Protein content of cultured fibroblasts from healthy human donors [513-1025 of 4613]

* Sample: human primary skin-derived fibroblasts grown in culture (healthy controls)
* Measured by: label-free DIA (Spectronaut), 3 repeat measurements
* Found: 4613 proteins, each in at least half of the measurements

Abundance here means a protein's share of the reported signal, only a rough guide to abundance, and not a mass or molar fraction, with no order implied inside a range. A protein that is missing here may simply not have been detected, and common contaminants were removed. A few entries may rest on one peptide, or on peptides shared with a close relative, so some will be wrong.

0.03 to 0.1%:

| gene | description |
| --- | --- |
| ACOT7 | Cytosolic acyl coenzyme A thioester hydrolase |
| BZW1 | eIF5-mimic protein 2 |
| CAND1 | Cullin-associated NEDD8-dissociated protein 1 |
| CD151 | CD151 antigen |
| CDC37 | Hsp90 co-chaperone Cdc37 |
| COMT | Catechol O-methyltransferase |
| CPT2 | Carnitine O-palmitoyltransferase 2, mitochondrial |
| CTNNA1 | Catenin alpha-1 |
| DDB1 | DNA damage-binding protein 1 |
| DDX1 | ATP-dependent RNA helicase DDX1 |
| EHD1 | EH domain-containing protein 1 |
| EIF4A3 | Eukaryotic initiation factor 4A-III |
| EPHX1 | Epoxide hydrolase 1 |
| FKBP11 | Peptidyl-prolyl cis-trans isomerase FKBP11 |
| FKBP3 | Peptidyl-prolyl cis-trans isomerase FKBP3 |
| GBE1 | 1,4-alpha-glucan-branching enzyme |
| HNRNPA1 | Heterogeneous nuclear ribonucleoprotein A1 |
| HNRNPDL | Heterogeneous nuclear ribonucleoprotein D-like |
| MAP1A | Microtubule-associated protein 1A |
| NAP1L1 | Nucleosome assembly protein 1-like 1 |
| PCK2 | Phosphoenolpyruvate carboxykinase [GTP], mitochondrial |
| PSMD13 | 26S proteasome non-ATPase regulatory subunit 13 |
| PYGB | Glycogen phosphorylase, brain form |
| RANBP1 | Ran-specific GTPase-activating protein |
| RPLP1 | Large ribosomal subunit protein P1 |
| SAR1A | Small COPII coat GTPase SAR1A |
| SF3B2 | Splicing factor 3B subunit 2 |
| STAT1 | Signal transducer and activator of transcription 1-alpha/beta |
| TMED10 | Transmembrane emp24 domain-containing protein 10 |
| TMX1 | Thioredoxin-related transmembrane protein 1 |
| USO1 | General vesicular transport factor p115 |
| VDAC3 | Non-selective voltage-gated ion channel VDAC3 |

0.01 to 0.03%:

| gene | description |
| --- | --- |
| ABCE1 | ATP-binding cassette sub-family E member 1 |
| ABI1 | Abl interactor 1 |
| ACAA2 | 3-ketoacyl-CoA thiolase, mitochondrial |
| ACAT1 | Acetyl-CoA acetyltransferase, mitochondrial |
| ACO2 | Aconitate hydratase, mitochondrial |
| ACOT9 | Acyl-coenzyme A thioesterase 9, mitochondrial |
| ACTG1 | Actin, cytoplasmic 2 |
| ACTR1A | Alpha-centractin |
| ACTR2 | Actin-related protein 2 |
| ADD1 | Alpha-adducin |
| ADK | Adenosine kinase |
| AFG2B | ATPase family gene 2 protein homolog B |
| AHNAK2 | Protein AHNAK2 |
| AIMP1 | Aminoacyl tRNA synthase complex-interacting multifunctional protein 1 |
| AK2 | Adenylate kinase 2, mitochondrial |
| AK3 | GTP:AMP phosphotransferase AK3, mitochondrial |
| ALCAM | CD166 antigen |
| ALDH18A1 | Delta-1-pyrroline-5-carboxylate synthase |
| ALDH2 | Aldehyde dehydrogenase, mitochondrial |
| ALDH9A1 | 4-trimethylaminobutyraldehyde dehydrogenase |
| ALYREF | THO complex subunit 4 |
| ANP32B | Acidic leucine-rich nuclear phosphoprotein 32 family member B |
| AP1G1 | AP-1 complex subunit gamma-1 |
| AP3B1 | AP-3 complex subunit beta-1 |
| APEX1 | DNA repair nuclease/redox regulator APEX1 |
| API5 | Apoptosis inhibitor 5 |
| APRT | Adenine phosphoribosyltransferase |
| ARF5 | ADP-ribosylation factor 5 |
| ARGLU1 | Arginine and glutamate-rich protein 1 |
| ARHGEF7 | Rho guanine nucleotide exchange factor 7 |
| ARMCX1 | Armadillo repeat-containing X-linked protein 1 |
| ASNS | Asparagine synthetase [glutamine-hydrolyzing] |
| ASS1 | Argininosuccinate synthase |
| ATP1B3 | Sodium/potassium-transporting ATPase subunit beta-3 |
| ATP2B4 | Plasma membrane calcium-transporting ATPase 4 |
| ATP5F1D | ATP synthase F(1) complex subunit delta, mitochondrial |
| ATP5ME | ATP synthase F(0) complex subunit e, mitochondrial |
| ATP5MF | ATP synthase F(0) complex subunit f, mitochondrial |
| ATP5MK | ATP synthase F(0) complex subunit k, mitochondrial |
| ATP5PB | ATP synthase peripheral stalk subunit b, mitochondrial |
| ATP6V0C | V-type proton ATPase 16 kDa proteolipid subunit c |
| ATP6V0D1 | V-type proton ATPase subunit d 1 |
| ATP6V1G1 | V-type proton ATPase subunit G 1 |
| BAG2 | BAG family molecular chaperone regulator 2 |
| BAX | Apoptosis regulator BAX |
| BCAP31 | B-cell receptor-associated protein 31 |
| BCAR1 | Breast cancer anti-estrogen resistance protein 1 |
| BUB3 | Mitotic checkpoint protein BUB3 |
| C11orf68 | UPF0696 protein C11orf68 |
| CAPG | Macrophage-capping protein |
| CAPNS1 | Calpain small subunit 1 |
| CAPRIN1 | Caprin-1 |
| CAPZA2 | F-actin-capping protein subunit alpha-2 |
| CARM1 | Histone-arginine methyltransferase CARM1 |
| CARS1 | Cysteine--tRNA ligase, cytoplasmic |
| CAST | Calpastatin |
| CC2D1B | Coiled-coil and C2 domain-containing protein 1B |
| CCT5 | T-complex protein 1 subunit epsilon |
| CD47 | Leukocyte surface antigen CD47 |
| CD81 | CD81 antigen |
| CDC42 | Cell division control protein 42 homolog |
| CDIPT | CDP-diacylglycerol--inositol 3-phosphatidyltransferase |
| CDV3 | Protein CDV3 homolog |
| CEPT1 | Choline/ethanolaminephosphotransferase 1 |
| CERCAM | Inactive glycosyltransferase 25 family member 3 |
| CFL2 | Cofilin-2 |
| CHM | Rab proteins geranylgeranyltransferase component A 1 |
| CLPP | ATP-dependent Clp protease proteolytic subunit, mitochondrial |
| CLTB | Clathrin light chain B |
| CMPK1 | UMP-CMP kinase |
| CNDP2 | Cytosolic non-specific dipeptidase |
| CNIH4 | Protein cornichon homolog 4 |
| COLEC12 | Collectin-12 |
| COPZ1 | Coatomer subunit zeta-1 |
| CORO1B | Coronin-1B |
| COX5A | Cytochrome c oxidase subunit 5A, mitochondrial |
| COX6C | Cytochrome c oxidase subunit 6C |
| COX7A2 | Cytochrome c oxidase subunit 7A2, mitochondrial |
| CPNE1 | Copine-1 |
| CPSF1 | Cleavage and polyadenylation specificity factor subunit 1 |
| CRABP2 | Cellular retinoic acid-binding protein 2 |
| CRIP2 | Cysteine-rich protein 2 |
| CRYAB | Alpha-crystallin B chain |
| CRYZ | Quinone oxidoreductase |
| CSDE1 | Cold shock domain-containing protein E1 |
| CTNNB1 | Catenin beta-1 |
| CTNND1 | Catenin delta-1 |
| CTSA | Lysosomal protective protein |
| CYB5R1 | NADH-cytochrome b5 reductase 1 |
| CYBRD1 | Plasma membrane ascorbate-dependent reductase CYBRD1 |
| CYC1 | Cytochrome c1, heme protein, mitochondrial |
| CYCS | Cytochrome c |
| CYFIP1 | Cytoplasmic FMR1-interacting protein 1 |
| DAB2 | Disabled homolog 2 |
| DBNL | Drebrin-like protein |
| DCTN1 | Dynactin subunit 1 |
| DCTN3 | Dynactin subunit 3 |
| DDAH2 | Putative hydrolase DDAH2 |
| DDX17 | Probable ATP-dependent RNA helicase DDX17 |
| DDX5 | Probable ATP-dependent RNA helicase DDX5 |
| DDX6 | Probable ATP-dependent RNA helicase DDX6 |
| DEK | Protein DEK |
| DERL1 | Derlin-1 |
| DHRS7 | Dehydrogenase/reductase SDR family member 7 |
| DHX15 | ATP-dependent RNA helicase DHX15 |
| DLAT | Dihydrolipoyllysine-residue acetyltransferase component of pyruvate dehydrogenase complex, mitochondrial |
| DLD | Dihydrolipoyl dehydrogenase, mitochondrial |
| DNAJA2 | DnaJ homolog subfamily A member 2 |
| DPM1 | Dolichol-phosphate mannosyltransferase subunit 1 |
| DPYSL5 | Dihydropyrimidinase-related protein 5 |
| DSP | Desmoplakin |
| DYNC1I2 | Cytoplasmic dynein 1 intermediate chain 2 |
| DYNC1LI2 | Cytoplasmic dynein 1 light intermediate chain 2 |
| EBP | 3-beta-hydroxysteroid-Delta(8),Delta(7)-isomerase |
| ECHS1 | Enoyl-CoA hydratase, mitochondrial |
| EDF1 | Endothelial differentiation-related factor 1 |
| EEA1 | Early endosome antigen 1 |
| EFL1 | Elongation factor-like GTPase 1 |
| EFTUD2 | 116 kDa U5 small nuclear ribonucleoprotein component |
| EHD4 | EH domain-containing protein 4 |
| EIF3A | Eukaryotic translation initiation factor 3 subunit A |
| EIF3B | Eukaryotic translation initiation factor 3 subunit B |
| EIF3H | Eukaryotic translation initiation factor 3 subunit H |
| EIF3I | Eukaryotic translation initiation factor 3 subunit I |
| EIF3L | Eukaryotic translation initiation factor 3 subunit L |
| EIF4B | Eukaryotic translation initiation factor 4B |
| EIF4E | Eukaryotic translation initiation factor 4E |
| EIF4G2 | Eukaryotic translation initiation factor 4 gamma 2 |
| EIF4H | Eukaryotic translation initiation factor 4H |
| EIF5 | Eukaryotic translation initiation factor 5 |
| EIF5A | Eukaryotic translation initiation factor 5A-1 |
| EIF6 | Eukaryotic translation initiation factor 6 |
| EMC1 | ER membrane protein complex subunit 1 |
| EMD | Emerin |
| EMILIN1 | EMILIN-1 |
| ENO2 | Gamma-enolase |
| EPB41L2 | Band 4.1-like protein 2 |
| ERC1 | ELKS/Rab6-interacting/CAST family member 1 |
| ESYT2 | Extended synaptotagmin-2 |
| ETF1 | Eukaryotic peptide chain release factor subunit 1 |
| ETHE1 | Persulfide dioxygenase ETHE1, mitochondrial |
| EZR | Ezrin |
| FAM120A | Constitutive coactivator of PPAR-gamma-like protein 1 |
| FAP | Prolyl endopeptidase FAP |
| FARSB | Phenylalanine--tRNA ligase beta subunit |
| FBL | rRNA 2'-O-methyltransferase fibrillarin |
| FBLN2 | Fibulin-2 |
| FDPS | Farnesyl pyrophosphate synthase |
| FERMT2 | Fermitin family homolog 2 |
| FGF2 | Fibroblast growth factor 2 |
| FH | Fumarate hydratase, mitochondrial |
| FLII | Protein flightless-1 homolog |
| FSTL1 | Follistatin-related protein 1 |
| FUS | RNA-binding protein FUS |
| FXR1 | RNA-binding protein FXR1 |
| GART | Trifunctional purine biosynthetic protein adenosine-3 |
| GCN1 | Stalled ribosome sensor GCN1 |
| GET3 | ATPase GET3 |
| GFPT1 | Glutamine--fructose-6-phosphate aminotransferase [isomerizing] 1 |
| GFUS | GDP-L-fucose synthase |
| GHITM | Growth hormone-inducible transmembrane protein |
| GLG1 | Golgi apparatus protein 1 |
| GLIPR2 | Golgi-associated plant pathogenesis-related protein 1 |
| GLUD1 | Glutamate dehydrogenase 1, mitochondrial |
| GMPS | GMP synthase [glutamine-hydrolyzing] |
| GNG12 | Guanine nucleotide-binding protein G(I)/G(S)/G(O) subunit gamma-12 |
| GOT1 | Aspartate aminotransferase, cytoplasmic |
| GPI | Glucose-6-phosphate isomerase |
| GPNMB | Transmembrane glycoprotein NMB |
| GRHPR | Glyoxylate reductase/hydroxypyruvate reductase |
| GRSF1 | G-rich sequence factor 1 |
| GSS | Glutathione synthetase |
| GSTK1 | Glutathione S-transferase kappa 1 |
| GYG1 | Glycogenin-1 |
| H1-0 | Histone H1.0 |
| H1-2 | Histone H1.2 |
| H1-4 | Histone H1.4 |
| H2AC21 | Histone H2A type 2-B |
| HARS1 | Histidine--tRNA ligase, cytoplasmic |
| HDGF | Hepatoma-derived growth factor |
| HMGB1 | High mobility group protein B1 |
| HNRNPAB | Heterogeneous nuclear ribonucleoprotein A/B |
| HNRNPF | Heterogeneous nuclear ribonucleoprotein F |
| HNRNPH1 | Heterogeneous nuclear ribonucleoprotein H |
| HNRNPR | Heterogeneous nuclear ribonucleoprotein R |
| HNRNPUL2 | Heterogeneous nuclear ribonucleoprotein U-like protein 2 |
| HSD17B10 | 3-hydroxyacyl-CoA dehydrogenase type-2 |
| HSPB6 | Heat shock protein beta-6 |
| HSPB7 | Heat shock protein beta-7 |
| HSPG2 | Basement membrane-specific heparan sulfate proteoglycan core protein |
| HSPH1 | Heat shock protein 105 kDa |
| IARS2 | Isoleucine--tRNA ligase, mitochondrial |
| IDH3A | Isocitrate dehydrogenase [NAD] subunit alpha, mitochondrial |
| IGFBP3 | Insulin-like growth factor-binding protein 3 |
| ILK | Scaffold protein ILK |
| IMMT | MICOS complex subunit MIC60 |
| IPO5 | Importin-5 |
| IPO7 | Importin-7 |
| ITGA11 | Integrin alpha-11 |
| ITGA5 | Integrin alpha-5 |
| ITGAV | Integrin alpha-V |
| JUP | Junction plakoglobin |
| KARS1 | Lysine--tRNA ligase |
| KDELR3 | ER lumen protein-retaining receptor 3 |
| KHDRBS1 | KH domain-containing, RNA-binding, signal transduction-associated protein 1 |
| KIF5B | Kinesin-1 heavy chain |
| KLC1 | Kinesin light chain 1 |
| KRTCAP2 | Dolichyl-diphosphooligosaccharide--protein glycosyltransferase subunit KCP2 |
| LAMP2 | Lysosome-associated membrane glycoprotein 2 |
| LANCL1 | Glutathione S-transferase LANCL1 |
| LAP3 | Cytosol aminopeptidase |
| LARS1 | Leucine--tRNA ligase, cytoplasmic |
| LIMS1 | LIM and senescent cell antigen-like-containing domain protein 1 |
| LMAN1 | Protein ERGIC-53 |
| LMF2 | Lipase maturation factor 2 |
| LNPEP | Leucyl-cystinyl aminopeptidase |
| LOX | Protein-lysine 6-oxidase |
| LRPPRC | Leucine-rich PPR motif-containing protein, mitochondrial |
| LRRC15 | Leucine-rich repeat-containing protein 15 |
| LSM6 | U6 snRNA-associated Sm-like protein LSm6 |
| LSM7 | U6 snRNA-associated Sm-like protein LSm7 |
| MACROH2A1 | Core histone macro-H2A.1 |
| MAGT1 | Dolichyl-diphosphooligosaccharide--protein glycosyltransferase subunit MAGT1 |
| MAPK1 | Mitogen-activated protein kinase 1 |
| MAPK3 | Mitogen-activated protein kinase 3 |
| MAPRE1 | Microtubule-associated protein RP/EB family member 1 |
| MARS1 | Methionine--tRNA ligase, cytoplasmic |
| MAT2A | S-adenosylmethionine synthase isoform type-2 |
| MATR3 | Matrin-3 |
| MBOAT7 | Membrane-bound acylglycerophosphatidylinositol O-acyltransferase MBOAT7 |
| MCFD2 | Multiple coagulation factor deficiency protein 2 |
| MCTS1 | Malignant T-cell-amplified sequence 1 |
| MESD | LRP chaperone MESD |
| MGST3 | Glutathione S-transferase 3, mitochondrial |
| MLEC | Malectin |
| MOGS | Mannosyl-oligosaccharide glucosidase |
| MSRB3 | Methionine-R-sulfoxide reductase B3 |
| MT-ATP6 | ATP synthase F(0) complex subunit a |
| MTDH | Protein LYRIC |
| MXRA8 | Matrix remodeling-associated protein 8 |
| MYO1D | Unconventional myosin-Id |
| NAMPT | Nicotinamide phosphoribosyltransferase |
| NAP1L4 | Nucleosome assembly protein 1-like 4 |
| NAPA | Alpha-soluble NSF attachment protein |
| NCEH1 | Neutral cholesterol ester hydrolase 1 |
| NCLN | BOS complex subunit NCLN |
| NCSTN | Nicastrin |
| NDUFA4 | Cytochrome c oxidase subunit NDUFA4 |
| NDUFA9 | NADH dehydrogenase [ubiquinone] 1 alpha subcomplex subunit 9, mitochondrial |
| NDUFS1 | NADH-ubiquinone oxidoreductase 75 kDa subunit, mitochondrial |
| NDUFS7 | NADH dehydrogenase [ubiquinone] iron-sulfur protein 7, mitochondrial |
| NDUFV1 | NADH dehydrogenase [ubiquinone] flavoprotein 1, mitochondrial |
| NEDD8 | Ubiquitin-like protein NEDD8 |
| NEK7 | Serine/threonine-protein kinase Nek7 |
| NENF | Neudesin |
| NIBAN2 | Protein Niban 2 |
| NME1 | Nucleoside diphosphate kinase A |
| NNT | NAD(P) transhydrogenase, mitochondrial |
| NONO | Non-POU domain-containing octamer-binding protein |
| NOP56 | Nucleolar protein 56 |
| NPEPPS | Puromycin-sensitive aminopeptidase |
| NPTN | Neuroplastin |
| NQO2 | Ribosyldihydronicotinamide dehydrogenase [quinone] |
| NSF | Vesicle-fusing ATPase |
| NUCB1 | Nucleobindin-1 |
| NUDC | Nuclear migration protein nudC |
| OAT | Ornithine aminotransferase, mitochondrial |
| OCIAD1 | OCIA domain-containing protein 1 |
| OFD1 | Centriole and centriolar satellite protein OFD1 |
| OGDH | 2-oxoglutarate dehydrogenase complex component E1 |
| OLA1 | Obg-like ATPase 1 |
| OSTC | Oligosaccharyltransferase complex subunit OSTC |
| OTUB1 | Ubiquitin thioesterase OTUB1 |
| P3H3 | Prolyl 3-hydroxylase 3 |
| PABPC1 | Polyadenylate-binding protein 1 |
| PABPC4 | Polyadenylate-binding protein 4 |
| PAFAH1B1 | Platelet-activating factor acetylhydrolase IB subunit beta |
| PALLD | Palladin |
| PALM2AKAP2 | PALM2-AKAP2 fusion protein |
| PAPSS1 | Bifunctional 3'-phosphoadenosine 5'-phosphosulfate synthase 1 |
| PAPSS2 | Bifunctional 3'-phosphoadenosine 5'-phosphosulfate synthase 2 |
| PARK7 | Parkinson disease protein 7 |
| PCOLCE | Procollagen C-endopeptidase enhancer 1 |
| PCYOX1 | Prenylcysteine oxidase 1 |
| PDHA1 | Pyruvate dehydrogenase E1 component subunit alpha, somatic form, mitochondrial |
| PDIA5 | Protein disulfide-isomerase A5 |
| PDLIM1 | PDZ and LIM domain protein 1 |
| PEA15 | Astrocytic phosphoprotein PEA-15 |
| PFKP | ATP-dependent 6-phosphofructokinase, platelet type |
| PGLS | 6-phosphogluconolactonase |
| PGM1 | Phosphoglucomutase-1 |
| PGM3 | Phosphoacetylglucosamine mutase |
| PLBD2 | Putative phospholipase B-like 2 |
| PLD3 | 5'-3' exonuclease PLD3 |
| PLS3 | Plastin-3 |
| PNPO | Pyridoxine-5'-phosphate oxidase |
| PODXL | Podocalyxin |
| POR | NADPH--cytochrome P450 reductase |
| PPA1 | Inorganic pyrophosphatase |
| PPP1CA | Serine/threonine-protein phosphatase PP1-alpha catalytic subunit |
| PPP1R12A | Protein phosphatase 1 regulatory subunit 12A |
| PPP1R14B | Protein phosphatase 1 regulatory subunit 14B |
| PPP1R7 | Protein phosphatase 1 regulatory subunit 7 |
| PPP2R1A | Serine/threonine-protein phosphatase 2A 65 kDa regulatory subunit A alpha isoform |
| PRAF2 | PRA1 family protein 2 |
| PRKAR1A | cAMP-dependent protein kinase type I-alpha regulatory subunit |
| PRMT1 | Protein arginine N-methyltransferase 1 |
| PRMT5 | Protein arginine N-methyltransferase 5 |
| PRPF19 | Pre-mRNA-processing factor 19 |
| PRPF8 | Pre-mRNA-processing-splicing factor 8 |
| PRR14L | Protein PRR14L |
| PRRC1 | Protein PRRC1 |
| PSMA2 | Proteasome subunit alpha type-2 |
| PSMA5 | Proteasome subunit alpha type-5 |
| PSMB4 | Proteasome subunit beta type-4 |
| PSMB7 | Proteasome subunit beta type-7 |
| PSMC3 | 26S proteasome regulatory subunit 6A |
| PSMC6 | 26S proteasome regulatory subunit 10B |
| PSMD1 | 26S proteasome non-ATPase regulatory subunit 1 |
| PSMD11 | 26S proteasome non-ATPase regulatory subunit 11 |
| PSMD12 | 26S proteasome non-ATPase regulatory subunit 12 |
| PSMD14 | 26S proteasome non-ATPase regulatory subunit 14 |
| PSMD2 | 26S proteasome non-ATPase regulatory subunit 2 |
| PSMD3 | 26S proteasome non-ATPase regulatory subunit 3 |
| PSMD4 | 26S proteasome non-ATPase regulatory subunit 4 |
| PSMD5 | 26S proteasome non-ATPase regulatory subunit 5 |
| PSMD6 | 26S proteasome non-ATPase regulatory subunit 6 |
| PTGES | Prostaglandin E synthase |
| PTGIS | Prostacyclin synthase |
| PYCR1 | Pyrroline-5-carboxylate reductase 1, mitochondrial |
| QARS1 | Glutamine--tRNA ligase |
| RAB11B | Ras-related protein Rab-11B |
| RAB13 | Ras-related protein Rab-13 |
| RAB14 | Ras-related protein Rab-14 |
| RAB2A | Ras-related protein Rab-2A |
| RABL3 | Rab-like protein 3 |
| RAC1 | Ras-related C3 botulinum toxin substrate 1 |
| RALA | Ras-related protein Ral-A |
| RARS1 | Arginine--tRNA ligase, cytoplasmic |
| RBM8A | RNA-binding protein 8A |
| RBMX | RNA-binding motif protein, X chromosome |
| RDX | Radixin |
| RECQL | ATP-dependent DNA helicase Q1 |
| RER1 | Protein RER1 |
| REXO2 | Oligoribonuclease, mitochondrial |
| RHOA | Transforming protein RhoA |
| RHOG | Rho-related GTP-binding protein RhoG |
| RNPEP | Aminopeptidase B |
| RPL10 | Large ribosomal subunit protein uL16 |
| RPL13A | Large ribosomal subunit protein uL13 |
| RPL32 | Large ribosomal subunit protein eL32 |
| RPL38 | Large ribosomal subunit protein eL38 |
| RPS15 | Small ribosomal subunit protein uS19 |
| RPS24 | Small ribosomal subunit protein eS24 |
| RPS26 | Small ribosomal subunit protein eS26 |
| RPS27L | Ribosomal protein eS27-like |
| RSL1D1 | Ribosomal L1 domain-containing protein 1 |
| RTCB | RNA-splicing ligase RtcB homolog |
| SAMM50 | Sorting and assembly machinery component 50 homolog |
| SARS1 | Serine--tRNA ligase, cytoplasmic |
| SBDS | Ribosome maturation protein SBDS |
| SCAMP4 | Secretory carrier-associated membrane protein 4 |
| SDF4 | 45 kDa calcium-binding protein |
| SDHA | Succinate dehydrogenase [ubiquinone] flavoprotein subunit, mitochondrial |
| SDHB | Succinate dehydrogenase [ubiquinone] iron-sulfur subunit, mitochondrial |
| SEC13 | Protein SEC13 homolog |
| SEC24C | Protein transport protein Sec24C |
| SEC63 | Translocation protein SEC63 homolog |
| SEPTIN2 | Septin-2 |
| SERBP1 | SERPINE1 mRNA-binding protein 1 |
| SERPINB6 | Serpin B6 |
| SERPINE2 | Glia-derived nexin |
| SET | Protein SET |
| SF3B1 | Splicing factor 3B subunit 1 |
| SF3B3 | Splicing factor 3B subunit 3 |
| SFXN1 | Sideroflexin-1 |
| SGCD | Delta-sarcoglycan |
| SH3BGRL | Adapter SH3BGRL |
| SH3GL1 | Endophilin-A2 |
| SIPA1 | Signal-induced proliferation-associated protein 1 |
| SLC25A1 | Tricarboxylate transport protein, mitochondrial |
| SLC25A11 | Mitochondrial 2-oxoglutarate/malate carrier protein |
| SLC25A24 | Mitochondrial adenyl nucleotide antiporter SLC25A24 |
| SLC25A6 | ADP/ATP translocase 3 |
| SLC35B2 | Adenosine 3'-phospho 5'-phosphosulfate transporter 1 |
| SLC3A2 | Amino acid transporter heavy chain SLC3A2 |
| SLC7A1 | High affinity cationic amino acid transporter 1 |
| SMG1 | Serine/threonine-protein kinase SMG1 |
| SNRPC | U1 small nuclear ribonucleoprotein C |
| SNRPD1 | Small nuclear ribonucleoprotein Sm D1 |
| SNRPD2 | Small nuclear ribonucleoprotein Sm D2 |
| SNRPE | Small nuclear ribonucleoprotein E |
| SNU13 | NHP2-like protein 1 |
| SNX1 | Sorting nexin-1 |
| SNX12 | Sorting nexin-12 |
| SNX6 | Sorting nexin-6 |
| SPARC | SPARC |
| SPCS2 | Signal peptidase complex subunit 2 |
| SRI | Sorcin |
| SRP72 | Signal recognition particle subunit SRP72 |
| SRPRB | Signal recognition particle receptor subunit beta |
| SRSF2 | Serine/arginine-rich splicing factor 2 |
| SRSF6 | Serine/arginine-rich splicing factor 6 |
| SRSF9 | Serine/arginine-rich splicing factor 9 |
| SSB | Lupus La protein |
| SSBP1 | Single-stranded DNA-binding protein, mitochondrial |
| SSR3 | Translocon-associated protein subunit gamma |
| STAU1 | Double-stranded RNA-binding protein Staufen homolog 1 |
| STING1 | Stimulator of interferon genes protein |
| STOM | Stomatin |
| STRAP | Serine-threonine kinase receptor-associated protein |
| STUB1 | E3 ubiquitin-protein ligase CHIP |
| STX7 | Syntaxin-7 |
| SUMF2 | Inactive C-alpha-formylglycine-generating enzyme 2 |
| SUMO1 | Small ubiquitin-related modifier 1 |
| SURF4 | Surfeit locus protein 4 |
| SWAP70 | Switch-associated protein 70 |
| SYNCRIP | Heterogeneous nuclear ribonucleoprotein Q |
| SYPL1 | Synaptophysin-like protein 1 |
| TAPBP | Tapasin |
| TARDBP | TAR DNA-binding protein 43 |
| TARS1 | Threonine--tRNA ligase 1, cytoplasmic |
| TAX1BP3 | Tax1-binding protein 3 |
| TBC1D15 | TBC1 domain family member 15 |
| TBCA | Tubulin-specific chaperone A |
| TBCB | Tubulin-folding cofactor B |
| TCIRG1 | V-type proton ATPase 116 kDa subunit a 3 |
| TFG | Protein TFG |
| TFRC | Transferrin receptor protein 1 |
| THRAP3 | Thyroid hormone receptor-associated protein 3 |
| TIMP1 | Metalloproteinase inhibitor 1 |
| TIMP3 | Metalloproteinase inhibitor 3 |
| TM9SF4 | Transmembrane 9 superfamily member 4 |
| TMBIM1 | Protein lifeguard 3 |
| TMED7 | Transmembrane emp24 domain-containing protein 7 |
| TMEM119 | Transmembrane protein 119 |
| TMEM33 | Transmembrane protein 33 |
| TMEM87B | Transmembrane protein 87B |
| TMOD3 | Tropomodulin-3 |
| TMSB10 | Thymosin beta-10 |
| TMX3 | Protein disulfide-isomerase TMX3 |
| TNKS1BP1 | 182 kDa tankyrase-1-binding protein |
| TNS1 | Tensin-1 |
| TOMM40 | Mitochondrial import receptor subunit TOM40 homolog |
| TPP2 | Tripeptidyl-peptidase 2 |
| TRAM1 | Translocating chain-associated membrane protein 1 |
| TRIM25 | E3 ubiquitin/ISG15 ligase TRIM25 |
| TRIM28 | Transcription intermediary factor 1-beta |
| TRIM47 | E3 ubiquitin-protein ligase TRIM47 |
| TSPO | Translocator protein |
| TTN | Titin |
| TUBB3 | Tubulin beta-3 chain |
| TUBB4A | Tubulin beta-4A chain |
| TXNDC12 | Thioredoxin domain-containing protein 12 |
| TXNDC17 | Thioredoxin domain-containing protein 17 |
| TXNL1 | Thioredoxin-like protein 1 |
| TXNRD1 | Thioredoxin reductase 1, cytoplasmic |
| U2AF2 | Splicing factor U2AF 65 kDa subunit |
| UBE2I | SUMO-conjugating enzyme UBC9 |
| UBE2K | Ubiquitin-conjugating enzyme E2 K |
| UBE2M | NEDD8-conjugating enzyme Ubc12 |
| UBE2O | (E3-independent) E2 ubiquitin-conjugating enzyme |
| UBE2V2 | Ubiquitin-conjugating enzyme E2 variant 2 |
| UFL1 | E3 UFM1-protein ligase 1 |
| UPF1 | Regulator of nonsense transcripts 1 |
| UQCRB | Cytochrome b-c1 complex subunit 7 |
| UQCRC1 | Cytochrome b-c1 complex subunit 1, mitochondrial |
| USP14 | Ubiquitin carboxyl-terminal hydrolase 14 |
| USP5 | Ubiquitin carboxyl-terminal hydrolase 5 |
| UTRN | Utrophin |
| VAMP3 | Vesicle-associated membrane protein 3 |
| VAPA | Vesicle-associated membrane protein-associated protein A |
| VARS1 | Valine--tRNA ligase |
| VASN | Vasorin |
| VASP | Vasodilator-stimulated phosphoprotein |
| VTA1 | Vacuolar protein sorting-associated protein VTA1 homolog |
| XPOT | Exportin-T |
| YIF1A | Protein YIF1A |
| YIPF5 | Protein YIPF5 |
| YWHAG | 14-3-3 protein gamma |
| ZMPSTE24 | CAAX prenyl protease 1 homolog |